# IBA57, Iron-sulfur cluster assembly factor IBA57 in Equus caballus [F7ADX1]

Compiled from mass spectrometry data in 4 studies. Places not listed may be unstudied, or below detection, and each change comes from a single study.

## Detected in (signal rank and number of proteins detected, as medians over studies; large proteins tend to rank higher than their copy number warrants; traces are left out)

• left atrium; no. 860 of 3100 (3 studies, 630 to 1500)
• left ventricle; no. 950 of 3600 (2 studies, 710 to 1200)
• right ventricle; no. 1300 of 4600 (1 study)
• right atrium; no. 1300 of 3900 (2 studies, 810 to 1700)
• superficial digital flexor tendon; no. 2300 of 4600 (1 study)
• common digital extensor tendon; no. 2200 of 3800 (1 study)
• deep digital flexor tendon; no. 2500 of 3900 (1 study)